## NRAC Nutritionally-regulated adipose and cardiac enriched protein homolog, Homo sapiens

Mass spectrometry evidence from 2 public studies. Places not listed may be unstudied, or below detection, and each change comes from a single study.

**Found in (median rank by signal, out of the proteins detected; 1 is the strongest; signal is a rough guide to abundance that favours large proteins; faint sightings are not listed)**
* right atrium — #3300 of 5200 (1 study)

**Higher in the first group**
* rosiglitazone vs DMSO (8 days) [in vitro differentiated human SGBS adipocytes]: 1.9× (n=3)

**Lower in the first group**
* 10 µM TBBPA vs DMSO (8 days) [in vitro differentiated human SGBS adipocytes]: 2.6× (n=4)
* 10 µM TCBPA vs DMSO (8 days) [in vitro differentiated human SGBS adipocytes]: 2× (n=4)